# Glycine max LOC100820194 Uncharacterized protein

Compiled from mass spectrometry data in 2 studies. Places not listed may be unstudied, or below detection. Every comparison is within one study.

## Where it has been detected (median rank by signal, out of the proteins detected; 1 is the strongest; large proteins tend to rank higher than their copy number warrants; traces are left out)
• leaf  rank 3100 of 7200 (1 study)
• root  rank 3800 of 5500 (1 study)

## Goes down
• flooding (2 days) vs non-flooded, in wild type — roots including hypocotyl of 4-day-old soybean seedlings, cultivar Enrei — 11× (n=3)
• flooding (2 days) vs non-flooded, in mutant line — roots including hypocotyl of 4-day-old soybean seedlings, flooding-tolerant mutant line — 7.6× (n=3)